Glutaminyl-tRNA synthetase (qars1) in Danio rerio [Q7ZWG7]

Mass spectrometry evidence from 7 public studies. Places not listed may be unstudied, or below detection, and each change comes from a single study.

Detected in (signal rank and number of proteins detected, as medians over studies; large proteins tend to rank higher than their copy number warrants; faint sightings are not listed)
PAC2 cells  no. 590 of 6400 (1 study)
liver  no. 1100 of 5200 (1 study)
larva  no. 1100 of 6000 (1 study)
embryo  no. 700 of 1500 (1 study)
gastrointestinal tract  no. 930 of 1700 (1 study)
sperm  no. 1700 of 4700 (1 study)
eye  no. 1800 of 2700 (1 study)